Arabidopsis thaliana Cytochrome P450 98A3 (CYP98A3) [O22203]

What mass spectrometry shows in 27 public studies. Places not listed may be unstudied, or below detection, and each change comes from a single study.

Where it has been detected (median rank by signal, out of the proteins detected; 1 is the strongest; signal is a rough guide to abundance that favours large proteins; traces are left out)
* root	no. 650 of 6600 (5 studies, 290 to 1100)
* seed	no. 1600 of 7800 (1 study)
* dry seed	no. 1200 of 2800 (1 study)
* seedling	no. 2000 of 4700 (13 studies, middle half 1800 to 3100)
* shoot	no. 2200 of 5200 (4 studies, 1500 to 2500)
* whole plant	no. 2800 of 4600 (5 studies, 1500 to 3700)

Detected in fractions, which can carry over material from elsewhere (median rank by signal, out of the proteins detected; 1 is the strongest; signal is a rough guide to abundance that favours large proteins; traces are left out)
* seed, polysomes	no. 350 of 5300 (1 study)
* root, plasma membrane	no. 680 of 4800 (1 study)
* seed, monosomes	no. 870 of 6300 (1 study)

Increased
* Cvi-0 vs Col-0, imbibed seeds, monosomal fraction [seeds of Arabidopsis thaliana accession Cvi-0 vs seeds of Arabidopsis thaliana accession Col-0]: 3.1× (n=3)
* nitrogen starvation vs control with nitrogen [Arabidopsis thaliana Col-0 plants]: 1.7× (n=4)

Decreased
* imbibed (48 h) vs after-ripened seeds, monosomal fraction [seeds of Arabidopsis thaliana accession Col-0]: 3.8× (n=3)
* imbibed (48 h) vs freshly harvested seeds, polysomal fraction [seeds of Arabidopsis thaliana accession Col-0]: 2.8× (n=3)

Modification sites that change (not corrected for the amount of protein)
* K85 ubiquitination (K-ε-GG) (O22203): dexamethasone (10 µM, 6 h, VND7 induction) vs mock, in VND7-VP16-GR line [10-day-old Arabidopsis thaliana seedlings]: 2.8× higher (n=4)